**TG 22:4_32:1**

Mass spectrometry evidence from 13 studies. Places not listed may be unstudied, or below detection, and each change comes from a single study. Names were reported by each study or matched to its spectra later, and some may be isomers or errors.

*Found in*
blood plasma (Homo sapiens) — 3 studies
liver (Mus musculus) — 2 studies
blood serum (Homo sapiens) — 1 study
umbilical cord blood plasma (Homo sapiens) — 1 study
MCF-7 cells (Homo sapiens) — 1 study
A549 cells (Homo sapiens) — 1 study
T3M4 cells (Homo sapiens) — 1 study
liver tumor (Mus musculus) — 1 study
white adipose tissue (Myotis lucifugus) — 1 study

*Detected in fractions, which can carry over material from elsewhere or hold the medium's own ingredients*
SH-SY5Y cells, endolysosomes (Homo sapiens) — 1 study

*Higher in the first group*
bone marrow-derived macrophages from male C57BL/6J mice; TLR2 ligand (48 h) vs no ligand, both preloaded with acetylated LDL: 1.9x (n=4)
bone marrow-derived macrophages from male C57BL/6J mice; TLR3 ligand (48 h) vs no ligand, both preloaded with acetylated LDL: 5.2x (n=4)
bone marrow-derived macrophages from male C57BL/6J mice; TLR4 ligand (48 h) vs no ligand, both preloaded with acetylated LDL: 4.9x (n=4)
bone marrow-derived macrophages from male C57BL/6J mice; TLR7 ligand (48 h) vs no ligand, both preloaded with acetylated LDL: 5.2x (n=4)
bone marrow-derived macrophages from male C57BL/6J mice; TLR9 ligand (48 h) vs no ligand, both preloaded with acetylated LDL: 1.5x (n=4)
bone marrow-derived macrophages differentiated in culture from C57BL/6J mice; TLR3 ligand (48 h) vs untreated: 22x (n=4)
bone marrow-derived macrophages differentiated in culture from C57BL/6J mice; TLR4 ligand (48 h) vs untreated: 6.6x (n=4)
bone marrow-derived macrophages differentiated in culture from C57BL/6J mice; TLR7 ligand (48 h) vs untreated: 3x (n=4)
liver of adult male C57BL/6N mice; high fat diet vs control diet, both PBS injected: 8.3x (n=4)
human MCF-7 breast cancer cells; giredestrant (7 days) vs DMSO: 1.8x (n=4)
human MCF-7 breast cancer cells; giredestrant (1 nM, 7 days) vs DMSO: 1.7x (n=4)
human MCF-7 breast cancer cells; giredestrant plus palbociclib (7 days) vs DMSO: 3.8x (n=4)
human T-47D breast cancer cells; giredestrant (1 nM, 7 days) vs DMSO: 1.6x (n=4)
human T-47D breast cancer cells; giredestrant plus palbociclib (7 days) vs DMSO: 1.7x (n=4)